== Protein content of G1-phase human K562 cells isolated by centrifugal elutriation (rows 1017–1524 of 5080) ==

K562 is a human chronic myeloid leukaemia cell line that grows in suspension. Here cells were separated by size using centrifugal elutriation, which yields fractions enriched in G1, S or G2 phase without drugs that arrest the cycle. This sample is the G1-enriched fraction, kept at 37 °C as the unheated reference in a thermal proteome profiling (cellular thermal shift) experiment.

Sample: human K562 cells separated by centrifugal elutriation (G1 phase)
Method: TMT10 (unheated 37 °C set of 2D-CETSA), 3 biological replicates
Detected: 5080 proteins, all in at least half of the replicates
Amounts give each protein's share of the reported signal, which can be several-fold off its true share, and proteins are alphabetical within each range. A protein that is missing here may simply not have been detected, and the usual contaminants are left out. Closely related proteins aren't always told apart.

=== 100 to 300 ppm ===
Symbol,Accession,Protein
ABCF3,Q9NUQ8,ATP-binding cassette sub-family F member 3
ABL1,P00519,Tyrosine-protein kinase ABL1
ACAA2,P42765,"3-ketoacyl-CoA thiolase, mitochondrial"
ACAT2,Q9BWD1,"Acetyl-CoA acetyltransferase, cytosolic"
ACIN1,Q9UKV3,Apoptotic chromatin condensation inducer in the nucleus
ACO1,P21399,Cytoplasmic aconitate hydratase
ADA,P00813,Adenosine deaminase
ADAR,P55265,Double-stranded RNA-specific adenosine deaminase
ADD1,P35611,Alpha-adducin
ADD2,P35612,Beta-adducin
AFG2A,Q8NB90,ATPase family gene 2 protein homolog A
AGL,P35573,Glycogen debranching enzyme
AHCTF1,Q8WYP5,Protein ELYS
AIMP2,Q13155,Aminoacyl tRNA synthase complex-interacting multifunctional protein 2
AK1,P00568,Adenylate kinase isoenzyme 1
AK3,Q9UIJ7,"GTP:AMP phosphotransferase AK3, mitochondrial"
AKAP8,O43823,A-kinase anchor protein 8
AKAP8L,Q9ULX6,A-kinase anchor protein 8-like
AKAP9,Q99996,A-kinase anchor protein 9
AKR1A1,P14550,Aldo-keto reductase family 1 member A1
ALDH1B1,P30837,"Aldehyde dehydrogenase X, mitochondrial"
ALDH4A1,P30038,"Delta-1-pyrroline-5-carboxylate dehydrogenase, mitochondrial"
ALDOC,P09972,Fructose-bisphosphate aldolase C
ANAPC1,Q9H1A4,Anaphase-promoting complex subunit 1
ANKFY1,Q9P2R3,Rabankyrin-5
ANKMY2,Q8IV38,Ankyrin repeat and MYND domain-containing protein 2
ANKRD17,O75179,Ankyrin repeat domain-containing protein 17
ANLN,Q9NQW6,Anillin
ANXA11,P50995,Annexin A11
AP1G1,O43747,AP-1 complex subunit gamma-1
AP1M1,Q9BXS5,AP-1 complex subunit mu-1
AP2B1,P63010,AP-2 complex subunit beta
AP2M1,Q96CW1,AP-2 complex subunit mu
APEX1,P27695,DNA repair nuclease/redox regulator APEX1
APIP,Q96GX9,Methylthioribulose-1-phosphate dehydratase
APRT,P07741,Adenine phosphoribosyltransferase
ARFGAP2,Q8N6H7,ADP-ribosylation factor GTPase-activating protein 2
ARFIP1,P53367,Arfaptin-1
ARHGAP1,Q07960,Rho GTPase-activating protein 1
ARHGEF1,Q92888,Rho guanine nucleotide exchange factor 1
ARHGEF7,Q14155,Rho guanine nucleotide exchange factor 7
ARMC6,Q6NXE6,Armadillo repeat-containing protein 6
ARPC4,P59998,Actin-related protein 2/3 complex subunit 4
ARPC5,O15511,Actin-related protein 2/3 complex subunit 5
ARRB1,P49407,Beta-arrestin-1
ASCC3,Q8N3C0,Activating signal cointegrator 1 complex subunit 3
ATL3,Q6DD88,Atlastin-3
ATOX1,O00244,Copper transport protein ATOX1
ATP5F1C,P36542,"ATP synthase F(1) complex subunit gamma, mitochondrial"
ATP6V1E1,P36543,V-type proton ATPase subunit E 1
ATP6V1G1,O75348,V-type proton ATPase subunit G 1
ATP6V1H,Q9UI12,V-type proton ATPase subunit H
ATXN2,Q99700,Ataxin-2
BAG3,O95817,BAG family molecular chaperone regulator 3
BAIAP2L1,Q9UHR4,BAR/IMD domain-containing adapter protein 2-like 1
BCAT1,P54687,"Branched-chain-amino-acid aminotransferase, cytosolic"
BCCIP,Q9P287,BRCA2 and CDKN1A-interacting protein
BICD2,Q8TD16,Protein bicaudal D homolog 2
BLMH,Q13867,Bleomycin hydrolase
BLVRA,P53004,Biliverdin reductase A
BPNT1,O95861,"3'(2'),5'-bisphosphate nucleotidase 1"
BUB1B,O60566,Mitotic checkpoint serine/threonine-protein kinase BUB1 beta
BYSL,Q13895,Bystin
CAPZA2,P47755,F-actin-capping protein subunit alpha-2
CAVIN1,Q6NZI2,Caveolae-associated protein 1
CBFB,Q13951,Core-binding factor subunit beta
CCDC6,Q16204,Coiled-coil domain-containing protein 6
CDC16,Q13042,Cell division cycle protein 16 homolog
CDC23,Q9UJX2,Cell division cycle protein 23 homolog
CDC27,P30260,Cell division cycle protein 27 homolog
CDC5L,Q99459,Cell division cycle 5-like protein
CDC73,Q6P1J9,Parafibromin
CDK11B,P21127,Cyclin-dependent kinase 11B
CDK2,P24941,Cyclin-dependent kinase 2
CDK6,Q00534,Cyclin-dependent kinase 6
CDKN2AIP,Q9NXV6,CDKN2A-interacting protein
CENPH,Q9H3R5,Centromere protein H
CFDP1,Q9UEE9,Craniofacial development protein 1
CHAF1B,Q13112,Chromatin assembly factor 1 subunit B
CHCHD2,Q9Y6H1,Coiled-coil-helix-coiled-coil-helix domain-containing protein 2
CHMP1A,Q9HD42,Charged multivesicular body protein 1a
CHMP4A,Q9BY43,Charged multivesicular body protein 4a
CLASP2,O75122,CLIP-associating protein 2
CLIC2,O15247,Chloride intracellular channel protein 2
CLNS1A,P54105,Methylosome subunit pICln
CLPP,Q16740,"ATP-dependent Clp protease proteolytic subunit, mitochondrial"
CLTA,P09496,Clathrin light chain A
COMT,P21964,Catechol O-methyltransferase
COPG2,Q9UBF2,Coatomer subunit gamma-2
COPS6,Q7L5N1,COP9 signalosome complex subunit 6
COPZ1,P61923,Coatomer subunit zeta-1
CORO1B,Q9BR76,Coronin-1B
COX4I1,P13073,"Cytochrome c oxidase subunit 4 isoform 1, mitochondrial"
CPNE1,Q99829,Copine-1
CPSF1,Q10570,Cleavage and polyadenylation specificity factor subunit 1
CPSF2,Q9P2I0,Cleavage and polyadenylation specificity factor subunit 2
CPSF3,Q9UKF6,Cleavage and polyadenylation specificity factor subunit 3
CPSF7,Q8N684,Cleavage and polyadenylation specificity factor subunit 7
CPT2,P23786,"Carnitine O-palmitoyltransferase 2, mitochondrial"
CSNK2B,P67870,Casein kinase II subunit beta
CTNNA1,P35221,Catenin alpha-1
CTR9,Q6PD62,RNA polymerase-associated protein CTR9 homolog
CTSB,P07858,Cathepsin B
CUL4B,Q13620,Cullin-4B
CZIB,Q9NWV4,CXXC motif containing zinc binding protein
DAP3,P51398,Small ribosomal subunit protein mS29
DAZAP1,Q96EP5,DAZ-associated protein 1
DBI,P07108,Acyl-CoA-binding protein
DBN1,Q16643,Drebrin
DCAF1,Q9Y4B6,DDB1- and CUL4-associated factor 1
DCPS,Q96C86,m7GpppX diphosphatase
DCTPP1,Q9H773,dCTP pyrophosphatase 1
DDI2,Q5TDH0,Protein DDI1 homolog 2
DDX17,Q92841,Probable ATP-dependent RNA helicase DDX17
DDX20,Q9UHI6,Probable ATP-dependent RNA helicase DDX20
DDX39A,O00148,ATP-dependent RNA helicase DDX39A
DENR,O43583,Density-regulated protein
DFFA,O00273,DNA fragmentation factor subunit alpha
DHRS11,Q6UWP2,Dehydrogenase/reductase SDR family member 11
DHX16,O60231,Pre-mRNA-splicing factor ATP-dependent RNA helicase DHX16
DHX29,Q7Z478,ATP-dependent RNA helicase DHX29
DHX30,Q7L2E3,ATP-dependent RNA helicase DHX30
DHX38,Q92620,Pre-mRNA-splicing factor ATP-dependent RNA helicase PRP16
DLGAP5,Q15398,Disks large-associated protein 5
DNAJB6,O75190,DnaJ homolog subfamily B member 6
DNAJC9,Q8WXX5,DnaJ homolog subfamily C member 9
DPP9,Q86TI2,Dipeptidyl peptidase 9
DRG2,P55039,Developmentally-regulated GTP-binding protein 2
DSTN,P60981,Destrin
DYNLL1,P63167,"Dynein light chain 1, cytoplasmic"
ECI1,P42126,"Enoyl-CoA delta isomerase 1, mitochondrial"
EFHD2,Q96C19,EF-hand domain-containing protein D2
EFL1,Q7Z2Z2,Elongation factor-like GTPase 1
EIF2B4,Q9UI10,Translation initiation factor eIF2B subunit delta
EIF2B5,Q13144,Translation initiation factor eIF2B subunit epsilon
EIF2D,P41214,Eukaryotic translation initiation factor 2D
EIF3K,Q9UBQ5,Eukaryotic translation initiation factor 3 subunit K
EIF6,P56537,Eukaryotic translation initiation factor 6
ELP2,Q6IA86,Elongator complex protein 2
ENSA,O43768,Alpha-endosulfine
EPS15L1,Q9UBC2,Epidermal growth factor receptor substrate 15-like 1
ERH,P84090,Enhancer of rudimentary homolog
ESYT1,Q9BSJ8,Extended synaptotagmin-1
EXOC4,Q96A65,Exocyst complex component 4
EXOSC10,Q01780,Exosome complex component 10
EXOSC3,Q9NQT5,Exosome complex component RRP40
EXOSC6,Q5RKV6,Exosome complex component MTR3
EXOSC7,Q15024,Exosome complex component RRP42
EXOSC8,Q96B26,Exosome complex component RRP43
FAM136A,Q96C01,Protein FAM136A
FAM50A,Q14320,Protein FAM50A
FAM98B,Q52LJ0,Protein FAM98B
FASTKD2,Q9NYY8,"FAST kinase domain-containing protein 2, mitochondrial"
FDFT1,P37268,Squalene synthase
FECH,P22830,"Ferrochelatase, mitochondrial"
FHOD1,Q9Y613,FH1/FH2 domain-containing protein 1
FKBP3,Q00688,Peptidyl-prolyl cis-trans isomerase FKBP3
FN3K,Q9H479,Fructosamine-3-kinase
FOXK1,P85037,Forkhead box protein K1
FUBP3,Q96I24,Far upstream element-binding protein 3
FUS,P35637,RNA-binding protein FUS
G3BP1,Q13283,Ras GTPase-activating protein-binding protein 1
G3BP2,Q9UN86,Ras GTPase-activating protein-binding protein 2
GABARAPL2,P60520,Gamma-aminobutyric acid receptor-associated protein-like 2
GABPA,Q06546,GA-binding protein alpha chain
GAGE12F,P0CL80,G antigen 12F
GALE,Q14376,UDP-glucose 4-epimerase
GALM,Q96C23,Galactose mutarotase
GBF1,Q92538,Golgi-specific brefeldin A-resistance guanine nucleotide exchange factor 1
GCLC,P48506,Glutamate--cysteine ligase catalytic subunit
GGH,Q92820,Gamma-glutamyl hydrolase
GIGYF2,Q6Y7W6,GRB10-interacting GYF protein 2
GLB1,P16278,Beta-galactosidase
GLS,O94925,"Glutaminase kidney isoform, mitochondrial"
GLUL,P15104,Glutamine synthetase
GMPR,P36959,GMP reductase 1
GNB1L,Q9BYB4,Guanine nucleotide-binding protein subunit beta-like protein 1
GNPDA1,P46926,Glucosamine-6-phosphate deaminase 1
GOLGA2,Q08379,Golgin subfamily A member 2
GOLGA3,Q08378,Golgin subfamily A member 3
GOLGA4,Q13439,Golgin subfamily A member 4
GPS1,Q13098,COP9 signalosome complex subunit 1
GPX4,P36969,Phospholipid hydroperoxide glutathione peroxidase GPX4
GSE1,Q14687,Genetic suppressor element 1
GSK3B,P49841,Glycogen synthase kinase-3 beta
GSN,P06396,Gelsolin
GSTK1,Q9Y2Q3,Glutathione S-transferase kappa 1
GTF2F2,P13984,General transcription factor IIF subunit 2
GTF3C1,Q12789,General transcription factor 3C polypeptide 1
GUK1,Q16774,Guanylate kinase
H2AX,P16104,Histone H2AX
HCLS1,P14317,Hematopoietic lineage cell-specific protein
HDDC2,Q7Z4H3,5'-deoxynucleotidase HDDC2
HEXA,P06865,Beta-hexosaminidase subunit alpha
HGS,O14964,Hepatocyte growth factor-regulated tyrosine kinase substrate
HIBADH,P31937,"3-hydroxyisobutyrate dehydrogenase, mitochondrial"
HIRA,P54198,Protein HIRA
HNRNPLL,Q8WVV9,Heterogeneous nuclear ribonucleoprotein L-like
HPRT1,P00492,Hypoxanthine-guanine phosphoribosyltransferase
HSD17B4,P51659,Peroxisomal multifunctional enzyme type 2
HSDL2,Q6YN16,Hydroxysteroid dehydrogenase-like protein 2
IDH3B,O43837,"Isocitrate dehydrogenase [NAD] subunit beta, mitochondrial"
IDI1,Q13907,Isopentenyl-diphosphate Delta-isomerase 1
IPO4,Q8TEX9,Importin-4
IST1,P53990,IST1 homolog
IWS1,Q96ST2,Protein IWS1 homolog
KIF15,Q9NS87,Kinesin-like protein KIF15
KIFC1,Q9BW19,Kinesin-like protein KIFC1
KLC2,Q9H0B6,Kinesin light chain 2
KNL1,Q8NG31,Outer kinetochore KNL1 complex subunit KNL1
KNTC1,P50748,Kinetochore-associated protein 1
KPNA1,P52294,Importin subunit alpha-5
KPNA4,O00629,Importin subunit alpha-3
LANCL2,Q9NS86,LanC-like protein 2
LAP3,P28838,Cytosol aminopeptidase
LARP7,Q4G0J3,La-related protein 7
LARS2,Q15031,"Leucine--tRNA ligase, mitochondrial"
LGALS1,P09382,Galectin-1
LIG3,P49916,DNA ligase 3
LIMA1,Q9UHB6,LIM domain and actin-binding protein 1
LRRC59,Q96AG4,Leucine-rich repeat-containing protein 59
LSM6,P62312,U6 snRNA-associated Sm-like protein LSm6
LTV1,Q96GA3,Protein LTV1 homolog
LUC7L3,O95232,Luc7-like protein 3
LYAR,Q9NX58,Cell growth-regulating nucleolar protein
LYPLA2,O95372,Acyl-protein thioesterase 2
LZIC,Q8WZA0,Protein LZIC
LZTFL1,Q9NQ48,Leucine zipper transcription factor-like protein 1
MAP1S,Q66K74,Microtubule-associated protein 1S
MAP2K2,P36507,Dual specificity mitogen-activated protein kinase kinase 2
MARCKSL1,P49006,MARCKS-related protein
MBNL1,Q9NR56,Muscleblind-like protein 1
MCCC2,Q9HCC0,"Methylcrotonoyl-CoA carboxylase beta chain, mitochondrial"
MIA3,Q5JRA6,Transport and Golgi organization protein 1 homolog
MIS18A,Q9NYP9,Protein Mis18-alpha
MORC3,Q14149,MORC family CW-type zinc finger protein 3
MORF4L1,Q9UBU8,Mortality factor 4-like protein 1
MOV10,Q9HCE1,Helicase MOV-10
MRI1,Q9BV20,Methylthioribose-1-phosphate isomerase
MRPS22,P82650,Small ribosomal subunit protein mS22
MRPS5,P82675,Small ribosomal subunit protein uS5m
MYCBP,Q99417,c-Myc-binding protein
MYL12B,O14950,Myosin regulatory light chain 12B
NBN,O60934,Nibrin
NDC80,O14777,Kinetochore protein NDC80 homolog
NDUFAF2,Q8N183,NADH dehydrogenase [ubiquinone] 1 alpha subcomplex assembly factor 2
NELFA,Q9H3P2,Negative elongation factor A
NELFB,Q8WX92,Negative elongation factor B
NELFCD,Q8IXH7,Negative elongation factor C/D
NELFE,P18615,Negative elongation factor E
NEMF,O60524,Ribosome quality control complex subunit NEMF
NFS1,Q9Y697,Cysteine desulfurase
NHERF1,O14745,Na(+)/H(+) exchange regulatory cofactor NHE-RF1
NIBAN2,Q96TA1,Protein Niban 2
NIPSNAP2,O75323,Protein NipSnap homolog 2
NMD3,Q96D46,60S ribosomal export protein NMD3
NOP58,Q9Y2X3,Nucleolar protein 58
NOSIP,Q9Y314,Nitric oxide synthase-interacting protein
NPC2,P61916,NPC intracellular cholesterol transporter 2
NSF,P46459,Vesicle-fusing ATPase
NSUN5,Q96P11,28S rRNA (cytosine-C(5))-methyltransferase
NT5DC1,Q5TFE4,5'-nucleotidase domain-containing protein 1
NUB1,Q9Y5A7,NEDD8 ultimate buster 1
NUCB1,Q02818,Nucleobindin-1
NUCB2,P80303,Nucleobindin-2
NUDCD1,Q96RS6,NudC domain-containing protein 1
NUDCD3,Q8IVD9,NudC domain-containing protein 3
NUDT21,O43809,Cleavage and polyadenylation specificity factor subunit 5
NUDT3,O95989,Diphosphoinositol polyphosphate phosphohydrolase 1
NUFIP2,Q7Z417,FMR1-interacting protein NUFIP2
NUP160,Q12769,Nuclear pore complex protein Nup160
NUP188,Q5SRE5,Nucleoporin NUP188
NUP37,Q8NFH4,Nucleoporin Nup37
NUP50,Q9UKX7,Nuclear pore complex protein Nup50
NUP54,Q7Z3B4,Nucleoporin p54
NUTF2,P61970,Nuclear transport factor 2
OGA,O60502,Protein O-GlcNAcase
OGFOD1,Q8N543,Prolyl 3-hydroxylase OGFOD1
PAF1,Q8N7H5,RNA polymerase II-associated factor 1 homolog
PAFAH1B3,Q15102,Platelet-activating factor acetylhydrolase IB subunit alpha1
PANK4,Q9NVE7,4'-phosphopantetheine phosphatase
PAPOLA,P51003,Poly(A) polymerase alpha
PAPSS1,O43252,Bifunctional 3'-phosphoadenosine 5'-phosphosulfate synthase 1
PARN,O95453,Poly(A)-specific ribonuclease PARN
PBDC1,Q9BVG4,Protein PBDC1
PBK,Q96KB5,Lymphokine-activated killer T-cell-originated protein kinase
PC,P11498,"Pyruvate carboxylase, mitochondrial"
PCK2,Q16822,"Phosphoenolpyruvate carboxykinase [GTP], mitochondrial"
PCM1,Q15154,Pericentriolar material 1 protein
PCYT2,Q99447,Ethanolamine-phosphate cytidylyltransferase
PDCL3,Q9H2J4,Phosducin-like protein 3
PDHX,O00330,"Pyruvate dehydrogenase protein X component, mitochondrial"
PDLIM5,Q96HC4,PDZ and LIM domain protein 5
PDXDC1,Q6P996,Pyridoxal-dependent decarboxylase domain-containing protein 1
PDXK,O00764,Pyridoxal kinase
PEPD,P12955,Xaa-Pro dipeptidase
PFDN1,O60925,Prefoldin subunit 1
PFDN5,Q99471,Prefoldin subunit 5
PFKFB2,O60825,"6-phosphofructo-2-kinase/fructose-2,6-bisphosphatase 2"
PFKP,Q01813,"ATP-dependent 6-phosphofructokinase, platelet type"
PGLS,O95336,6-phosphogluconolactonase
PGP,A6NDG6,Glycerol-3-phosphate phosphatase
PHF3,Q92576,PHD finger protein 3
PHF5A,Q7RTV0,PHD finger-like domain-containing protein 5A
PKN1,Q16512,Serine/threonine-protein kinase N1
PLK1,P53350,Serine/threonine-protein kinase PLK1
PMM2,O15305,Phosphomannomutase 2
POLA1,P09884,DNA polymerase alpha catalytic subunit
POLR1E,Q9GZS1,DNA-directed RNA polymerase I subunit RPA49
POLR2H,P52434,"DNA-directed RNA polymerases I, II, and III subunit RPABC3"
POLR3A,O14802,DNA-directed RNA polymerase III subunit RPC1
POLR3B,Q9NW08,DNA-directed RNA polymerase III subunit RPC2
POLR3E,Q9NVU0,DNA-directed RNA polymerase III subunit RPC5
POP1,Q99575,Ribonucleases P/MRP protein subunit POP1
PPIE,Q9UNP9,Peptidyl-prolyl cis-trans isomerase E
PPIL3,Q9H2H8,Peptidyl-prolyl cis-trans isomerase-like 3
PPP1R10,Q96QC0,Serine/threonine-protein phosphatase 1 regulatory subunit 10
PPP1R7,Q15435,Protein phosphatase 1 regulatory subunit 7
PPP2R1B,P30154,Serine/threonine-protein phosphatase 2A 65 kDa regulatory subunit A beta isoform
PPP3CA,Q08209,Protein phosphatase 3 catalytic subunit alpha
PPP4R2,Q9NY27,Serine/threonine-protein phosphatase 4 regulatory subunit 2
PPP6C,O00743,Serine/threonine-protein phosphatase 6 catalytic subunit
PRKACA,P17612,cAMP-dependent protein kinase catalytic subunit alpha
PRKAG1,P54619,5'-AMP-activated protein kinase subunit gamma-1
PRKAR2B,P31323,cAMP-dependent protein kinase type II-beta regulatory subunit
PRPF40A,O75400,Pre-mRNA-processing factor 40 homolog A
PRPS2,P11908,Ribose-phosphate pyrophosphokinase 2
PRPSAP2,O60256,Phosphoribosyl pyrophosphate synthase-associated protein 2
PSMB3,P49720,Proteasome subunit beta type-3
PSMB4,P28070,Proteasome subunit beta type-4
PSMD9,O00233,26S proteasome non-ATPase regulatory subunit 9
PSME3IP1,Q9GZU8,PSME3-interacting protein
PSPC1,Q8WXF1,Paraspeckle component 1
PTER,Q96BW5,N-acetyltaurine hydrolase
PTGES2,Q9H7Z7,Prostaglandin E synthase 2
PTMS,P20962,Parathymosin
PTPA,Q15257,Serine/threonine-protein phosphatase 2A activator
PTPN1,P18031,Tyrosine-protein phosphatase non-receptor type 1
PTPN12,Q05209,Tyrosine-protein phosphatase non-receptor type 12
PTPN23,Q9H3S7,Tyrosine-protein phosphatase non-receptor type 23
PUS1,Q9Y606,Pseudouridylate synthase 1 homolog
PYM1,Q9BRP8,Partner of Y14 and mago
QKI,Q96PU8,KH domain-containing RNA-binding protein QKI
RAB14,P61106,Ras-related protein Rab-14
RAB5C,P51148,Ras-related protein Rab-5C
RABGGTA,Q92696,Geranylgeranyl transferase type-2 subunit alpha
RAD21,O60216,Double-strand-break repair protein rad21 homolog
RALY,Q9UKM9,RNA-binding protein Raly
RAP1GDS1,P52306,Rap1 GTPase-GDP dissociation stimulator 1
RBM17,Q96I25,Splicing factor 45
RBM26,Q5T8P6,RNA-binding protein 26
RBM27,Q9P2N5,RNA-binding protein 27
RBM4,Q9BWF3,RNA-binding protein 4
RBM8A,Q9Y5S9,RNA-binding protein 8A
RCN2,Q14257,Reticulocalbin-2
RCOR1,Q9UKL0,REST corepressor 1
REEP5,Q00765,Receptor expression-enhancing protein 5
RELA,Q04206,Transcription factor p65
RFC2,P35250,Replication factor C subunit 2
RFC4,P35249,Replication factor C subunit 4
RHEB,Q15382,GTP-binding protein Rheb
RHOXF2,Q9BQY4,Rhox homeobox family member 2
RIDA,P52758,2-iminobutanoate/2-iminopropanoate deaminase
RIPK1,Q13546,Receptor-interacting serine/threonine-protein kinase 1
RNASET2,O00584,Ribonuclease T2
RNF114,Q9Y508,E3 ubiquitin-protein ligase RNF114
RNF20,Q5VTR2,E3 ubiquitin-protein ligase BRE1A
ROCK1,Q13464,Rho-associated protein kinase 1
RPA2,P15927,Replication protein A 32 kDa subunit
RPIA,P49247,Ribose-5-phosphate isomerase
RPL11,P62913,Large ribosomal subunit protein uL5
RPL12,P30050,Large ribosomal subunit protein uL11
RPL14,P50914,Large ribosomal subunit protein eL14
RPL21,P46778,Large ribosomal subunit protein eL21
RPL22,P35268,Large ribosomal subunit protein eL22
RPL28,P46779,Large ribosomal subunit protein eL28
RPL30,P62888,Large ribosomal subunit protein eL30
RPL31,P62899,Large ribosomal subunit protein eL31
RPL34,P49207,Large ribosomal subunit protein eL34
RPL35,P42766,Large ribosomal subunit protein uL29
RPL35A,P18077,Large ribosomal subunit protein eL33
RPL36,Q9Y3U8,Large ribosomal subunit protein eL36
RPL8,P62917,Large ribosomal subunit protein uL2
RPN1,P04843,Dolichyl-diphosphooligosaccharide--protein glycosyltransferase subunit 1
RPS14,P62263,Small ribosomal subunit protein uS11
RPS15A,P62244,Small ribosomal subunit protein uS8
RPS20,P60866,Small ribosomal subunit protein uS10
RPS21,P63220,Small ribosomal subunit protein eS21
RPS5,P46782,Small ribosomal subunit protein uS7
RREB1,Q92766,Ras-responsive element-binding protein 1
RRM2,P31350,Ribonucleoside-diphosphate reductase subunit M2
RRP1,P56182,Ribosomal RNA processing protein 1 homolog A
RRP1B,Q14684,Ribosomal RNA processing protein 1 homolog B
RSL1D1,O76021,Ribosomal L1 domain-containing protein 1
RTCA,O00442,RNA 3'-terminal phosphate cyclase
RTRAF,Q9Y224,"RNA transcription, translation and transport factor protein"
S100A11,P31949,Protein S100-A11
SARS2,Q9NP81,"Serine--tRNA ligase, mitochondrial"
SART1,O43290,U4/U6.U5 tri-snRNP-associated protein 1
SCAF8,Q9UPN6,SR-related and CTD-associated factor 8
SDF2L1,Q9HCN8,Stromal cell-derived factor 2-like protein 1
SDF4,Q9BRK5,45 kDa calcium-binding protein
SDHA,P31040,"Succinate dehydrogenase [ubiquinone] flavoprotein subunit, mitochondrial"
SEC23IP,Q9Y6Y8,SEC23-interacting protein
SELENBP1,Q13228,Methanethiol oxidase
SF3A2,Q15428,Splicing factor 3A subunit 2
SH3BGRL3,Q9H299,SH3 domain-binding glutamic acid-rich-like protein 3
SIN3A,Q96ST3,Paired amphipathic helix protein Sin3a
SLIRP,Q9GZT3,"SRA stem-loop-interacting RNA-binding protein, mitochondrial"
SLTM,Q9NWH9,SAFB-like transcription modulator
SMAP2,Q8WU79,Stromal membrane-associated protein 2
SMARCE1,Q969G3,SWI/SNF-related matrix-associated actin-dependent regulator of chromatin subfamily E member 1
SMNDC1,O75940,Survival of motor neuron-related-splicing factor 30
SMS,P52788,Spermine synthase
SNAP23,O00161,Synaptosomal-associated protein 23
SNRPB,P14678,Small nuclear ribonucleoprotein-associated proteins B and B'
SNRPB2,P08579,U2 small nuclear ribonucleoprotein B''
SNRPD3,P62318,Small nuclear ribonucleoprotein Sm D3
SNRPF,P62306,Small nuclear ribonucleoprotein F
SNW1,Q13573,SNW domain-containing protein 1
SORD,Q00796,Sorbitol dehydrogenase
SRP68,Q9UHB9,Signal recognition particle subunit SRP68
SRPK1,Q96SB4,SRSF protein kinase 1
STAG2,Q8N3U4,Cohesin subunit SA-2
STAU1,O95793,Double-stranded RNA-binding protein Staufen homolog 1
STRBP,Q96SI9,Spermatid perinuclear RNA-binding protein
SUCLG1,P53597,"Succinate--CoA ligase [ADP/GDP-forming] subunit alpha, mitochondrial"
SUMO1,P63165,Small ubiquitin-related modifier 1
SUMO2,P61956,Small ubiquitin-related modifier 2
SUMO4,Q6EEV6,Small ubiquitin-related modifier 4
SYAP1,Q96A49,Synapse-associated protein 1
TARS2,Q9BW92,"Threonine--tRNA ligase, mitochondrial"
TBCD,Q9BTW9,Tubulin-specific chaperone D
TCAF1,Q9Y4C2,TRPM8 channel-associated factor 1
TCF3,P15923,Transcription factor E2-alpha
TERF2IP,Q9NYB0,Telomeric repeat-binding factor 2-interacting protein 1
TES,Q9UGI8,Testin
TFG,Q92734,Protein TFG
THOC1,Q96FV9,THO complex subunit 1
THOC3,Q96J01,THO complex subunit 3
THRAP3,Q9Y2W1,Thyroid hormone receptor-associated protein 3
THUMPD3,Q9BV44,tRNA (guanine(6)-N(2))-methyltransferase THUMP3
THYN1,Q9P016,Thymocyte nuclear protein 1
TIMM13,Q9Y5L4,Mitochondrial import inner membrane translocase subunit Tim13
TIMM8A,O60220,Mitochondrial import inner membrane translocase subunit Tim8 A
TIPRL,O75663,TIP41-like protein
TK1,P04183,"Thymidine kinase, cytosolic"
TKFC,Q3LXA3,Triokinase/FMN cyclase
TLE3,Q04726,Transducin-like enhancer protein 3
TMF1,P82094,TATA element modulatory factor
TMOD3,Q9NYL9,Tropomodulin-3
TMSB10,P63313,Thymosin beta-10
TOMM34,Q15785,Mitochondrial import receptor subunit TOM34
TOMM70,O94826,Mitochondrial import receptor subunit TOM70
TOP2A,P11388,DNA topoisomerase 2-alpha
TPM4,P67936,Tropomyosin alpha-4 chain
TPMT,P51580,Thiopurine S-methyltransferase
TRAPPC3,O43617,Trafficking protein particle complex subunit 3
TRIM33,Q9UPN9,E3 ubiquitin-protein ligase TRIM33
TRIP13,Q15645,Pachytene checkpoint protein 2 homolog
TRIP6,Q15654,Thyroid receptor-interacting protein 6
TRMT1,Q9NXH9,tRNA (guanine(26)-N(2))-dimethyltransferase
TRMT2A,Q8IZ69,tRNA (uracil-5-)-methyltransferase homolog A
TRRAP,Q9Y4A5,Transformation/transcription domain-associated protein
TSG101,Q99816,Tumor susceptibility gene 101 protein
TSR1,Q2NL82,Pre-rRNA-processing protein TSR1 homolog
TTC27,Q6P3X3,Tetratricopeptide repeat protein 27
TTC4,O95801,Tetratricopeptide repeat protein 4
TUBA4A,P68366,Tubulin alpha-4A chain
TUBB3,Q13509,Tubulin beta-3 chain
TUBB6,Q9BUF5,Tubulin beta-6 chain
TUT4,Q5TAX3,Terminal uridylyltransferase 4
U2AF2,P26368,Splicing factor U2AF 65 kDa subunit
U2SURP,O15042,U2 snRNP-associated SURP motif-containing protein
UBAP2,Q5T6F2,Ubiquitin-associated protein 2
UBE2K,P61086,Ubiquitin-conjugating enzyme E2 K
UBLCP1,Q8WVY7,Ubiquitin-like domain-containing CTD phosphatase 1
UBQLN1,Q9UMX0,Ubiquilin-1
UBQLN4,Q9NRR5,Ubiquilin-4
UBR1,Q8IWV7,E3 ubiquitin-protein ligase UBR1
UBR2,Q8IWV8,E3 ubiquitin-protein ligase UBR2
UBXN1,Q04323,UBX domain-containing protein 1
UNC13D,Q70J99,Protein unc-13 homolog D
USP10,Q14694,Ubiquitin carboxyl-terminal hydrolase 10
USP39,Q53GS9,Ubiquitin carboxyl-terminal hydrolase 39
UTP14A,Q9BVJ6,U3 small nucleolar RNA-associated protein 14 homolog A
VCPIP1,Q96JH7,Deubiquitinating protein VCPIP1
VPS36,Q86VN1,Vacuolar protein-sorting-associated protein 36
VPS4A,Q9UN37,Vacuolar protein sorting-associated protein 4A
WAPL,Q7Z5K2,Wings apart-like protein homolog
WASHC2A,Q641Q2,WASH complex subunit 2A
WASHC4,Q2M389,WASH complex subunit 4
WBP11,Q9Y2W2,WW domain-binding protein 11
WDR12,Q9GZL7,Ribosome biogenesis protein WDR12
WDR4,P57081,tRNA (guanine-N(7)-)-methyltransferase non-catalytic subunit WDR4
WDR44,Q5JSH3,WD repeat-containing protein 44
WDR77,Q9BQA1,Methylosome protein WDR77
XAB2,Q9HCS7,Pre-mRNA-splicing factor SYF1
XRCC1,P18887,DNA repair protein XRCC1
YKT6,O15498,Synaptobrevin homolog YKT6
YRDC,Q86U90,Threonylcarbamoyl-AMP synthase
ZC3H18,Q86VM9,Zinc finger CCCH domain-containing protein 18
ZCCHC8,Q6NZY4,Zinc finger CCHC domain-containing protein 8
ZMYND8,Q9ULU4,MYND-type zinc finger-containing chromatin reader ZMYND8
ZNF598,Q86UK7,E3 ubiquitin-protein ligase ZNF598
ZNF638,Q14966,Zinc finger protein 638
ZPR1,O75312,Zinc finger protein ZPR1
ZRANB2,O95218,Zinc finger Ran-binding domain-containing protein 2